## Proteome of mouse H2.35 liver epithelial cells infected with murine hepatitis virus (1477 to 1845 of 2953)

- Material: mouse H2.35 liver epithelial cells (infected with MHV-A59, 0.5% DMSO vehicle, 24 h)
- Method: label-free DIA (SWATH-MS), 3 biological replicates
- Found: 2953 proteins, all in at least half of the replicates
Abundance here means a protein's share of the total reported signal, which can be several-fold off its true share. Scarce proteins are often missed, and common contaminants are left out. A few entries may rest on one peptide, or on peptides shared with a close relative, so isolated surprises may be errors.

1477. Fscn1 (Fascin) — 22 ppm
1478. Cdc123 (Translation initiation factor eIF2 assembly protein) — 22 ppm
1479. rep (Replicase polyprotein 1ab) from Murine coronavirus — 22 ppm
1480. Utp6 (U3 small nucleolar RNA-associated protein 6 homolog) — 22 ppm
1481. Plbd2 (Putative phospholipase B-like 2) — 22 ppm
1482. Kank2 (KN motif and ankyrin repeat domain-containing protein 2) — 22 ppm
1483. Exosc8 (Exosome complex component RRP43) — 22 ppm
1484. Vamp3 (Vesicle-associated membrane protein 3) — 22 ppm
1485. Eif2s3x (Eukaryotic translation initiation factor 2 subunit 3, X-linked) — 22 ppm
1486. Mrpl14 (Large ribosomal subunit protein uL14m) — 22 ppm
1487. Cfap36 (Cilia- and flagella-associated protein 36) — 22 ppm
1488. Bri3bp (BRI3-binding protein) — 22 ppm
1489. 2200002D01Rik (RIKEN cDNA 2200002D01 gene) — 22 ppm
1490. Ddx20 (Probable ATP-dependent RNA helicase DDX20) — 22 ppm
1491. B2m (Beta-2-microglobulin) — 22 ppm
1492. Erap1 (Endoplasmic reticulum aminopeptidase 1) — 22 ppm
1493. Bzw2 (eIF5-mimic protein 1) — 22 ppm
1494. Snrnp70 (U1 small nuclear ribonucleoprotein 70 kDa) — 22 ppm
1495. Mrpl15 (Large ribosomal subunit protein uL15m) — 22 ppm
1496. Cbr4 (3-oxoacyl-[acyl-carrier-protein] reductase) — 22 ppm
1497. Tmem263 (Transmembrane protein 263) — 21 ppm
1498. Vwa8 (von Willebrand factor A domain-containing protein 8) — 21 ppm
1499. Mrpl11 (Large ribosomal subunit protein uL11m) — 21 ppm
1500. Psme3 (Proteasome activator complex subunit 3) — 21 ppm
1501. Ilvbl (2-hydroxyacyl-CoA lyase 2) — 21 ppm
1502. Cavin3 (Caveolae-associated protein 3) — 21 ppm
1503. Pak4 (Serine/threonine-protein kinase PAK 4) — 21 ppm
1504. Emg1 (Ribosomal RNA small subunit methyltransferase NEP1) — 21 ppm
1505. Tmx1 (Thioredoxin-related transmembrane protein 1) — 21 ppm
1506. Dnajb1 (DnaJ homolog subfamily B member 1) — 21 ppm
1507. Pold2 (DNA polymerase delta subunit 2) — 21 ppm
1508. Strip1 (Striatin-interacting protein 1) — 21 ppm
1509. Tbl1x (F-box-like/WD repeat-containing protein TBL1X) — 21 ppm
1510. Rrp15 (RRP15-like protein) — 21 ppm
1511. Lamb2 (Laminin subunit beta-2) — 21 ppm
1512. Avil (Advillin) — 21 ppm
1513. Mroh1 (Maestro heat-like repeat-containing protein family member 1) — 21 ppm
1514. Hddc2 (5'-deoxynucleotidase HDDC2) — 21 ppm
1515. Fam114a2 (Protein FAM114A2) — 21 ppm
1516. Gamt (Guanidinoacetate N-methyltransferase) — 21 ppm
1517. Mapkapk2 (MAP kinase-activated protein kinase 2) — 21 ppm
1518. Champ1 (Chromosome alignment-maintaining phosphoprotein 1) — 21 ppm
1519. Aldh6a1 (Methylmalonate-semialdehyde/malonate-semialdehyde dehydrogenase [acylating], mitochondrial) — 21 ppm
1520. Trappc5 (Trafficking protein particle complex subunit 5) — 21 ppm
1521. P4ha1 (Prolyl 4-hydroxylase subunit alpha-1) — 21 ppm
1522. Gcat (2-amino-3-ketobutyrate coenzyme A ligase, mitochondrial) — 21 ppm
1523. Kntc1 (Kinetochore-associated protein 1) — 21 ppm
1524. Emc4 (ER membrane protein complex subunit 4) — 21 ppm
1525. Rps19bp1 (Active regulator of SIRT1) — 21 ppm
1526. Mrpl16 (Large ribosomal subunit protein uL16m) — 21 ppm
1527. Stmn1 (Stathmin) — 21 ppm
1528. Dctn3 (Dynactin subunit 3) — 21 ppm
1529. Wdr55 (WD repeat-containing protein 55) — 21 ppm
1530. Adprs (ADP-ribosylhydrolase ARH3) — 21 ppm
1531. Swap70 (Switch-associated protein 70) — 21 ppm
1532. Lamtor2 (Ragulator complex protein LAMTOR2) — 20 ppm
1533. Sin3a (Paired amphipathic helix protein Sin3a) — 20 ppm
1534. Coa7 (Cytochrome c oxidase assembly factor 7) — 20 ppm
1535. Washc4 (WASH complex subunit 4) — 20 ppm
1536. Crot (Peroxisomal carnitine O-octanoyltransferase) — 20 ppm
1537. Noc4l (Nucleolar complex protein 4 homolog) — 20 ppm
1538. Akr1c13 (Aldo-keto reductase family 1 member C13) — 20 ppm
1539. Prkaca (cAMP-dependent protein kinase catalytic subunit alpha) — 20 ppm
1540. Rp2 (Protein XRP2) — 20 ppm
1541. Saal1 (Protein SAAL1) — 20 ppm
1542. Bcar1 (Breast cancer anti-estrogen resistance protein 1) — 20 ppm
1543. Hmox2 (Heme oxygenase 2) — 20 ppm
1544. Smarcb1 (SWI/SNF-related matrix-associated actin-dependent regulator of chromatin subfamily B member 1) — 20 ppm
1545. Suox (Sulfite oxidase, mitochondrial) — 20 ppm
1546. Ppp1r18 (Phostensin) — 20 ppm
1547. Nceh1 (Neutral cholesterol ester hydrolase 1) — 20 ppm
1548. Necap2 (Adaptin ear-binding coat-associated protein 2) — 20 ppm
1549. Dpp9 (Dipeptidyl peptidase 9) — 20 ppm
1550. Anxa8 (Annexin A8) — 20 ppm
1551. Naa35 (N-alpha-acetyltransferase 35, NatC auxiliary subunit) — 20 ppm
1552. Mrpl22 (Large ribosomal subunit protein uL22m) — 20 ppm
1553. Cdc42bpb (Serine/threonine-protein kinase MRCK beta) — 20 ppm
1554. Mmgt1 (ER membrane protein complex subunit 5) — 20 ppm
1555. Spag7 (Sperm-associated antigen 7) — 20 ppm
1556. Qtrt1 (Queuine tRNA-ribosyltransferase catalytic subunit 1) — 20 ppm
1557. Zw10 (Centromere/kinetochore protein zw10 homolog) — 20 ppm
1558. Ctdspl2 (CTD small phosphatase-like protein 2) — 19 ppm
1559. Seh1l (Nucleoporin SEH1) — 19 ppm
1560. Ctcf (Transcriptional repressor CTCF) — 19 ppm
1561. Psmc4 (26S proteasome regulatory subunit 6B) — 19 ppm
1562. Mrps9 (Small ribosomal subunit protein uS9m) — 19 ppm
1563. Sco2 (Protein SCO2 homolog, mitochondrial) — 19 ppm
1564. Ccdc91 (Coiled-coil domain-containing protein 91) — 19 ppm
1565. Rnpep (Aminopeptidase B) — 19 ppm
1566. Wdr46 (WD repeat-containing protein 46) — 19 ppm
1567. Exoc3 (Exocyst complex component 3) — 19 ppm
1568. Rnaseh2b (Ribonuclease H2 subunit B) — 19 ppm
1569. Tubgcp3 (Gamma-tubulin complex component 3) — 19 ppm
1570. Rabl6 (Rab-like protein 6) — 19 ppm
1571. Casp6 (Caspase-6) — 19 ppm
1572. Ddx51 (ATP-dependent RNA helicase DDX51) — 19 ppm
1573. Praf2 (PRA1 family protein 2) — 19 ppm
1574. Glod4 (Glyoxalase domain-containing protein 4) — 19 ppm
1575. Wdr75 (WD repeat-containing protein 75) — 19 ppm
1576. Src (Proto-oncogene tyrosine-protein kinase Src) — 19 ppm
1577. Cwc27 (Spliceosome-associated protein CWC27 homolog) — 19 ppm
1578. Snap29 (Synaptosomal-associated protein 29) — 19 ppm
1579. Gabpa (GA-binding protein alpha chain) — 19 ppm
1580. Phf3 (PHD finger protein 3) — 19 ppm
1581. Hibch (3-hydroxyisobutyryl-CoA hydrolase, mitochondrial) — 19 ppm
1582. Hip1r (Huntingtin-interacting protein 1-related protein) — 19 ppm
1583. Pola2 (DNA polymerase alpha subunit B) — 19 ppm
1584. Isg15 (Ubiquitin-like protein ISG15) — 18 ppm
1585. Stambp (STAM-binding protein) — 18 ppm
1586. Mak16 (Protein MAK16 homolog) — 18 ppm
1587. Sars1 (Serine--tRNA ligase, cytoplasmic) — 18 ppm
1588. Nmi (N-myc-interactor) — 18 ppm
1589. Gcc1 (GRIP and coiled-coil domain-containing protein 1) — 18 ppm
1590. Cpped1 (Serine/threonine-protein phosphatase CPPED1) — 18 ppm
1591. Patl1 (Protein PAT1 homolog 1) — 18 ppm
1592. Poglut1 (Protein O-glucosyltransferase 1) — 18 ppm
1593. Kif4 (Chromosome-associated kinesin KIF4) — 18 ppm
1594. Nom1 (Nucleolar MIF4G domain-containing protein 1) — 18 ppm
1595. Smpdl3b (Acid sphingomyelinase-like phosphodiesterase 3b) — 18 ppm
1596. Taco1 (Translational activator of cytochrome c oxidase 1) — 18 ppm
1597. Med13 (Mediator of RNA polymerase II transcription subunit 13) — 18 ppm
1598. Chac2 (Putative glutathione-specific gamma-glutamylcyclotransferase 2) — 18 ppm
1599. Ascc3 (Activating signal cointegrator 1 complex subunit 3) — 18 ppm
1600. Niban1 (Protein Niban 1) — 18 ppm
1601. Ifi204 (Interferon-activable protein 204) — 18 ppm
1602. Lzic (Protein LZIC) — 18 ppm
1603. Ncbp3 (Nuclear cap-binding protein subunit 3) — 18 ppm
1604. Farp1 (FERM, ARHGEF and pleckstrin domain-containing protein 1) — 18 ppm
1605. Prp4k (Serine/threonine-protein kinase PRP4 homolog) — 18 ppm
1606. Ube2v1 (Ubiquitin-conjugating enzyme E2 variant 1) — 18 ppm
1607. Cd9 (CD9 antigen) — 18 ppm
1608. Vps4a (Vacuolar protein sorting-associated protein 4A) — 18 ppm
1609. Mgst3 (Glutathione S-transferase 3, mitochondrial) — 18 ppm
1610. Slc1a5 (Amino acid transporter) — 18 ppm
1611. Nop9 (Nucleolar protein 9) — 18 ppm
1612. Zwint (Outer kinetochore KNL1 complex subunit ZWINT) — 18 ppm
1613. Ppm1f (Protein phosphatase 1F) — 18 ppm
1614. Ppig (Peptidyl-prolyl cis-trans isomerase G) — 18 ppm
1615. Reep6 (Receptor expression-enhancing protein 6) — 17 ppm
1616. Ptgr1 (Prostaglandin reductase 1) — 17 ppm
1617. Mesd (LRP chaperone MESD) — 17 ppm
1618. Rhot1 (Mitochondrial Rho GTPase 1) — 17 ppm
1619. Abhd16a (Phosphatidylserine lipase ABHD16A) — 17 ppm
1620. Arid2 (AT-rich interactive domain-containing protein 2) — 17 ppm
1621. Slirp (SRA stem-loop-interacting RNA-binding protein, mitochondrial) — 17 ppm
1622. Nt5c3a (Cytosolic 5'-nucleotidase 3A) — 17 ppm
1623. Cers2 (Ceramide synthase 2) — 17 ppm
1624. Irf2bp2 (Interferon regulatory factor 2-binding protein 2) — 17 ppm
1625. Cdkn2aip (CDKN2A-interacting protein) — 17 ppm
1626. Epm2aip1 (EPM2A-interacting protein 1) — 17 ppm
1627. Ddx50 (ATP-dependent RNA helicase DDX50) — 17 ppm
1628. Mrpl10 (Large ribosomal subunit protein uL10m) — 17 ppm
1629. Emc3 (ER membrane protein complex subunit 3) — 17 ppm
1630. Las1l (Ribosomal biogenesis protein LAS1L) — 17 ppm
1631. Gba1 (Lysosomal acid glucosylceramidase) — 17 ppm
1632. Msmo1 (Methylsterol monooxygenase 1) — 17 ppm
1633. Sec23ip (SEC23-interacting protein) — 17 ppm
1634. Herc4 (Probable E3 ubiquitin-protein ligase HERC4) — 17 ppm
1635. Srp14 (Signal recognition particle 14 kDa protein) — 17 ppm
1636. Aatf (Protein AATF) — 17 ppm
1637. Fahd1 (Oxaloacetate tautomerase FAHD1, mitochondrial) — 17 ppm
1638. Commd9 (COMM domain-containing protein 9) — 17 ppm
1639. Golt1b (Vesicle transport protein GOT1B) — 17 ppm
1640. Tor3a (Torsin-3A) — 17 ppm
1641. Lama5 (Laminin subunit alpha-5) — 17 ppm
1642. Mcl1 (Induced myeloid leukemia cell differentiation protein Mcl-1 homolog) — 17 ppm
1643. Rpl37a (Large ribosomal subunit protein eL43) — 17 ppm
1644. Pde12 (2',5'-phosphodiesterase 12) — 17 ppm
1645. Dhtkd1 (2-oxoadipate dehydrogenase complex component E1) — 17 ppm
1646. Ngdn (Neuroguidin) — 17 ppm
1647. Gpt2 (Alanine aminotransferase 2) — 17 ppm
1648. Mt2 (Metallothionein-2) — 17 ppm
1649. Ints5 (Integrator complex subunit 5) — 17 ppm
1650. Gsta3 (Glutathione S-transferase A3) — 17 ppm
1651. Mpi (Mannose-6-phosphate isomerase) — 16 ppm
1652. Ostc (Oligosaccharyltransferase complex subunit OSTC) — 16 ppm
1653. Fah (Fumarylacetoacetase) — 16 ppm
1654. Csk (Tyrosine-protein kinase CSK) — 16 ppm
1655. Asah1 (Acid ceramidase) — 16 ppm
1656. Mrpl57 (Large ribosomal subunit protein mL63) — 16 ppm
1657. Exoc2 (Exocyst complex component 2) — 16 ppm
1658. Vps37b (Vacuolar protein sorting-associated protein 37B) — 16 ppm
1659. Alkbh5 (RNA demethylase ALKBH5) — 16 ppm
1660. Klc4 (Kinesin light chain 4) — 16 ppm
1661. Ube3c (Ubiquitin-protein ligase E3C) — 16 ppm
1662. Cda (Cytidine deaminase) — 16 ppm
1663. Micos13 (MICOS complex subunit MIC13) — 16 ppm
1664. Lamtor1 (Ragulator complex protein LAMTOR1) — 16 ppm
1665. Sec16a (Protein transport protein Sec16A) — 16 ppm
1666. Polr2l (DNA-directed RNA polymerases I, II, and III subunit RPABC5) — 16 ppm
1667. Trmt10c (tRNA methyltransferase 10 homolog C) — 16 ppm
1668. Echdc1 (Ethylmalonyl-CoA decarboxylase) — 16 ppm
1669. Dag1 (Dystroglycan 1) — 16 ppm
1670. Armc1 (Armadillo repeat-containing protein 1) — 16 ppm
1671. Akap1 (A-kinase anchor protein 1, mitochondrial) — 16 ppm
1672. Arfgef2 (Brefeldin A-inhibited guanine nucleotide-exchange protein 2) — 16 ppm
1673. Pkp2 (Plakophilin-2) — 16 ppm
1674. Rab5c (Ras-related protein Rab-5C) — 16 ppm
1675. Mvb12a (Multivesicular body subunit 12A) — 16 ppm
1676. Kdsr (3-ketodihydrosphingosine reductase) — 16 ppm
1677. Eral1 (GTPase Era, mitochondrial) — 16 ppm
1678. Gtf3c5 (General transcription factor 3C polypeptide 5) — 16 ppm
1679. Bckdhb (2-oxoisovalerate dehydrogenase subunit beta, mitochondrial) — 16 ppm
1680. Nek7 (Serine/threonine-protein kinase Nek7) — 16 ppm
1681. Lxn (Latexin) — 16 ppm
1682. Tars3 (Threonine--tRNA ligase 2, cytoplasmic) — 16 ppm
1683. Junb (Transcription factor JunB) — 16 ppm
1684. Mtnd1 (NADH-ubiquinone oxidoreductase chain 1) — 16 ppm
1685. Washc2 (WASH complex subunit 2) — 16 ppm
1686. Cisd2 (CDGSH iron-sulfur domain-containing protein 2) — 16 ppm
1687. Eif2b1 (Translation initiation factor eIF2B subunit alpha) — 16 ppm
1688. Stk10 (Serine/threonine-protein kinase 10) — 16 ppm
1689. Abhd12 (Lysophosphatidylserine lipase ABHD12) — 16 ppm
1690. Rnmt (mRNA cap guanine-N(7) methyltransferase) — 16 ppm
1691. Galm (Galactose mutarotase) — 16 ppm
1692. Q3TQI7 (Splicing factor C9orf78 homolog) — 15 ppm
1693. Exoc4 (Exocyst complex component 4) — 15 ppm
1694. Micu2 (Calcium uptake protein 2, mitochondrial) — 15 ppm
1695. Vps18 (Vacuolar protein sorting-associated protein 18 homolog) — 15 ppm
1696. Pdk3 ([Pyruvate dehydrogenase (acetyl-transferring)] kinase isozyme 3, mitochondrial) — 15 ppm
1697. Epb41l5 (Band 4.1-like protein 5) — 15 ppm
1698. Mrpl54 (Large ribosomal subunit protein mL54) — 15 ppm
1699. Timeless (Protein timeless homolog) — 15 ppm
1700. Man2b1 (Lysosomal alpha-mannosidase) — 15 ppm
1701. Dhx38 (RNA helicase) — 15 ppm
1702. Gdpd1 (Lysophospholipase D GDPD1) — 15 ppm
1703. Lasp1 (LIM and SH3 domain protein 1) — 15 ppm
1704. Rgs10 (Regulator of G-protein signaling 10) — 15 ppm
1705. Xab2 (Pre-mRNA-splicing factor SYF1) — 15 ppm
1706. Epdr1 (Mammalian ependymin-related protein 1) — 15 ppm
1707. Irf2bp1 (Interferon regulatory factor 2-binding protein 1) — 15 ppm
1708. Aldh3b1 (Aldehyde dehydrogenase family 3 member B1) — 15 ppm
1709. Arhgap35 (Rho GTPase-activating protein 35) — 15 ppm
1710. Rufy1 (RUN and FYVE domain-containing protein 1) — 15 ppm
1711. Lhpp (Phospholysine phosphohistidine inorganic pyrophosphate phosphatase) — 15 ppm
1712. Nmd3 (60S ribosomal export protein NMD3) — 15 ppm
1713. Mphosph8 (M-phase phosphoprotein 8) — 15 ppm
1714. Ppan (Suppressor of SWI4 1 homolog) — 15 ppm
1715. Plekhf1 (Pleckstrin homology domain-containing family F member 1) — 15 ppm
1716. Acy3 (N-acyl-aromatic-L-amino acid amidohydrolase (carboxylate-forming)) — 15 ppm
1717. Pcyt1a (Choline-phosphate cytidylyltransferase A) — 15 ppm
1718. Ccdc86 (Coiled-coil domain-containing protein 86) — 15 ppm
1719. Vps26b (Vacuolar protein sorting-associated protein 26B) — 15 ppm
1720. Stx4 (Syntaxin-4) — 15 ppm
1721. Ovca2 (Esterase OVCA2) — 15 ppm
1722. Tmx3 (Protein disulfide-isomerase TMX3) — 15 ppm
1723. Tma16 (Translation machinery-associated protein 16) — 15 ppm
1724. Dennd4c (DENN domain-containing protein 4C) — 15 ppm
1725. Tor1b (Torsin-1B) — 15 ppm
1726. Ints4 (Integrator complex subunit 4) — 15 ppm
1727. Ada (Adenosine deaminase) — 15 ppm
1728. Esf1 (ESF1 homolog) — 14 ppm
1729. Tpr (Nucleoprotein TPR) — 14 ppm
1730. Cav2 (Caveolin-2) — 14 ppm
1731. Vps11 (Vacuolar protein sorting-associated protein 11 homolog) — 14 ppm
1732. Cox7a2 (Cytochrome c oxidase subunit 7A2, mitochondrial) — 14 ppm
1733. Sccpdh (Saccharopine dehydrogenase-like oxidoreductase) — 14 ppm
1734. Mccc2 (Methylcrotonoyl-CoA carboxylase beta chain, mitochondrial) — 14 ppm
1735. Igf2bp2 (Insulin-like growth factor 2 mRNA-binding protein 2) — 14 ppm
1736. Ndufaf2 (NADH dehydrogenase [ubiquinone] 1 alpha subcomplex assembly factor 2) — 14 ppm
1737. Polb (DNA polymerase beta) — 14 ppm
1738. Rrp1 (Ribosomal RNA processing protein 1 homolog A) — 14 ppm
1739. Rimoc1 (RAB7A-interacting MON1-CCZ1 complex subunit 1) — 14 ppm
1740. Ces2g (Carboxylic ester hydrolase) — 14 ppm
1741. Tigar (Fructose-2,6-bisphosphatase TIGAR) — 14 ppm
1742. Wdr33 (pre-mRNA 3' end processing protein WDR33) — 14 ppm
1743. Cdk5 (Cyclin-dependent kinase 5) — 14 ppm
1744. Pelo (Protein pelota homolog) — 14 ppm
1745. Dmap1 (DNA methyltransferase 1-associated protein 1) — 14 ppm
1746. Acp6 (Lysophosphatidic acid phosphatase type 6) — 14 ppm
1747. Fbxo30 (F-box only protein 30) — 14 ppm
1748. Commd2 (COMM domain-containing protein 2) — 14 ppm
1749. Scaf8 (SR-related and CTD-associated factor 8) — 14 ppm
1750. Pea15 (Astrocytic phosphoprotein PEA-15) — 14 ppm
1751. Edc3 (Enhancer of mRNA-decapping protein 3) — 14 ppm
1752. Cstf2t (Cleavage stimulation factor subunit 2 tau variant) — 14 ppm
1753. Prkab1 (5'-AMP-activated protein kinase subunit beta-1) — 14 ppm
1754. Pcyox1 (Prenylcysteine oxidase 1) — 14 ppm
1755. Nudt19 (Acyl-coenzyme A diphosphatase NUDT19) — 14 ppm
1756. Bod1l (Biorientation of chromosomes in cell division protein 1-like 1) — 14 ppm
1757. Rps6ka4 (Ribosomal protein S6 kinase alpha-4) — 14 ppm
1758. Mcmbp (Mini-chromosome maintenance complex-binding protein) — 14 ppm
1759. Ccnt1 (Cyclin-T1) — 14 ppm
1760. Ppp1r21 (Protein phosphatase 1 regulatory subunit 21) — 14 ppm
1761. Pno1 (RNA-binding protein PNO1) — 14 ppm
1762. Mrps24 (Small ribosomal subunit protein uS3m) — 14 ppm
1763. Pdcd5 (Programmed cell death protein 5) — 14 ppm
1764. Naglu (Alpha-N-acetylglucosaminidase) — 14 ppm
1765. Mtor (Serine/threonine-protein kinase mTOR) — 14 ppm
1766. Necap1 (Adaptin ear-binding coat-associated protein 1) — 14 ppm
1767. Hccs (Holocytochrome c-type synthase) — 14 ppm
1768. Vac14 (Protein VAC14 homolog) — 14 ppm
1769. Ppp1r13l (RelA-associated inhibitor) — 14 ppm
1770. Chchd4 (Mitochondrial intermembrane space import and assembly protein 40) — 14 ppm
1771. Uba5 (Ubiquitin-like modifier-activating enzyme 5) — 14 ppm
1772. Znrd2 (Protein ZNRD2) — 14 ppm
1773. Ppp1r9b (Neurabin-2) — 14 ppm
1774. Gosr1 (Golgi SNAP receptor complex member 1) — 14 ppm
1775. Sfswap (Splicing factor, suppressor of white-apricot homolog) — 13 ppm
1776. Mapk14 (Mitogen-activated protein kinase 14) — 13 ppm
1777. Mrpl49 (Large ribosomal subunit protein mL49) — 13 ppm
1778. Aldh7a1 (Alpha-aminoadipic semialdehyde dehydrogenase) — 13 ppm
1779. Abhd10 (Palmitoyl-protein thioesterase ABHD10, mitochondrial) — 13 ppm
1780. Nif3l1 (NIF3-like protein 1) — 13 ppm
1781. Smndc1 (Survival of motor neuron-related-splicing factor 30) — 13 ppm
1782. Ncapg2 (Condensin-2 complex subunit G2) — 13 ppm
1783. Gtf3c3 (General transcription factor IIIC, polypeptide 3) — 13 ppm
1784. Cmbl (Carboxymethylenebutenolidase homolog) — 13 ppm
1785. Gmpr2 (GMP reductase 2) — 13 ppm
1786. Hook3 (Protein Hook homolog 3) — 13 ppm
1787. Golga5 (Golgin subfamily A member 5) — 13 ppm
1788. Pwp1 (Periodic tryptophan protein 1 homolog) — 13 ppm
1789. Arhgef17 (Rho guanine nucleotide exchange factor 17) — 13 ppm
1790. Atrx (Transcriptional regulator ATRX) — 13 ppm
1791. Rras (Ras-related protein R-Ras) — 13 ppm
1792. Pcid2 (PCI domain-containing protein 2) — 13 ppm
1793. Maea (E3 ubiquitin-protein transferase MAEA) — 13 ppm
1794. Dctpp1 (dCTP pyrophosphatase 1) — 13 ppm
1795. Mrpl55 (Large ribosomal subunit protein mL55) — 13 ppm
1796. Gnl2 (Nucleolar GTP-binding protein 2) — 13 ppm
1797. Ercc6l (DNA excision repair protein ERCC-6-like) — 13 ppm
1798. Alg5 (Dolichyl-phosphate beta-glucosyltransferase) — 13 ppm
1799. Chmp2a (Charged multivesicular body protein 2a) — 13 ppm
1800. Ppil3 (Peptidyl-prolyl cis-trans isomerase-like 3) — 13 ppm
1801. Fdx1 (Adrenodoxin, mitochondrial) — 13 ppm
1802. Slc27a4 (Long-chain fatty acid transport protein 4) — 13 ppm
1803. Smpd2 (Sphingomyelin phosphodiesterase 2) — 13 ppm
1804. Fadd (FAS-associated death domain protein) — 13 ppm
1805. Cdk5rap2 (CDK5 regulatory subunit-associated protein 2) — 13 ppm
1806. Haus5 (HAUS augmin-like complex subunit 5) — 13 ppm
1807. Dnajc11 (DnaJ homolog subfamily C member 11) — 13 ppm
1808. Ifi30 (Gamma-interferon-inducible lysosomal thiol reductase) — 13 ppm
1809. Smarcad1 (SWI/SNF-related matrix-associated actin-dependent regulator of chromatin subfamily A containing DEAD/H box 1) — 13 ppm
1810. Tbk1 (Serine/threonine-protein kinase TBK1) — 13 ppm
1811. Cd109 (CD109 antigen) — 13 ppm
1812. Tmed5 (Transmembrane emp24 domain-containing protein 5) — 13 ppm
1813. Enpp4 (Bis(5'-adenosyl)-triphosphatase enpp4) — 13 ppm
1814. Ipo11 (Importin-11) — 13 ppm
1815. Aars2 (Alanine--tRNA ligase, mitochondrial) — 13 ppm
1816. Golph3 (Golgi phosphoprotein 3) — 13 ppm
1817. Tbrg4 (FAST kinase domain-containing protein 4) — 13 ppm
1818. Znf593 (Zinc finger protein 593) — 12 ppm
1819. Vps45 (Vacuolar protein sorting-associated protein 45) — 12 ppm
1820. Anln (Anillin) — 12 ppm
1821. Ppp2cb (Serine/threonine-protein phosphatase 2A catalytic subunit beta isoform) — 12 ppm
1822. Osbpl2 (Oxysterol-binding protein-related protein 2) — 12 ppm
1823. Imp3 (U3 small nucleolar ribonucleoprotein protein IMP3) — 12 ppm
1824. Abhd6 (Monoacylglycerol lipase ABHD6) — 12 ppm
1825. Kat7 (Histone acetyltransferase KAT7) — 12 ppm
1826. Neu1 (Sialidase-1) — 12 ppm
1827. Gemin4 (Gem (Nuclear organelle) associated protein 4) — 12 ppm
1828. Utp11 (Probable U3 small nucleolar RNA-associated protein 11) — 12 ppm
1829. Cog5 (Conserved oligomeric Golgi complex subunit 5) — 12 ppm
1830. Rmdn3 (Regulator of microtubule dynamics protein 3) — 12 ppm
1831. Map3k4 (Mitogen-activated protein kinase kinase kinase 4) — 12 ppm
1832. Ccdc25 (Coiled-coil domain-containing protein 25) — 12 ppm
1833. Sap30bp (SAP30-binding protein) — 12 ppm
1834. Polr1g (DNA-directed RNA polymerase I subunit RPA34) — 12 ppm
1835. Hpf1 (Histone PARylation factor 1) — 12 ppm
1836. Pard6b (Partitioning defective 6 homolog beta) — 12 ppm
1837. Dnajc21 (DnaJ homolog subfamily C member 21) — 12 ppm
1838. Gtf2e2 (General transcription factor IIE subunit 2) — 12 ppm
1839. Tab1 (TGF-beta-activated kinase 1 and MAP3K7-binding protein 1) — 12 ppm
1840. Emc6 (ER membrane protein complex subunit 6) — 12 ppm
1841. Ndufv3 (NADH dehydrogenase [ubiquinone] flavoprotein 3, mitochondrial) — 12 ppm
1842. Timm8b (Mitochondrial import inner membrane translocase subunit Tim8 B) — 12 ppm
1843. Dnaaf5 (Dynein axonemal assembly factor 5) — 12 ppm
1844. Helb (DNA helicase B) — 12 ppm
1845. Coro7 (Coronin-7) — 12 ppm